Equus caballus PTGR1, Prostaglandin reductase 1 [A0A9L0S2F1]

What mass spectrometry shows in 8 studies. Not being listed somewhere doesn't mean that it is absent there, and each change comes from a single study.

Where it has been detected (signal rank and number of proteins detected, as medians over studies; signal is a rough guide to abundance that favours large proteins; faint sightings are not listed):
* uterine fluid: rank 29 of 360 (1 study)
* endometrium: rank 310 of 2000 (1 study)
* myofibroblasts: rank 430 of 3200 (1 study)
* superficial digital flexor tendon: rank 600 of 4600 (1 study)
* common digital extensor tendon: rank 1000 of 3800 (1 study)
* deep digital flexor tendon: rank 1100 of 3900 (1 study)
* articular cartilage: rank 1700 of 3000 (1 study)
* right atrium: rank 2100 of 3900 (2 studies, 1900 to 2400)
* left atrium: rank 1900 of 3100 (3 studies, 1400 to 2200)
* right ventricle: rank 2500 of 4600 (1 study)
* left ventricle: rank 2300 of 3600 (2 studies, 1800 to 2700)

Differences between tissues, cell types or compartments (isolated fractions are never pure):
* Equus caballus; superficial digital flexor tendon vs common digital extensor tendon: 2-fold higher (n=19)